## Xaa-Pro aminopeptidase (GLYMA_01G177700) in Glycine max

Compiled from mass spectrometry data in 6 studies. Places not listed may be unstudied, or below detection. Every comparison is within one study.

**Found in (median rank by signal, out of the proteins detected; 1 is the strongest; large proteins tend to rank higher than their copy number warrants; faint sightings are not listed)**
• root | #480 of 5500 (1 study)
• alternative protein food | #1200 of 4300 (1 study)
• leaf | #890 of 1900 (3 studies, 740 to 2500)
• radicle | #1600 of 3100 (1 study)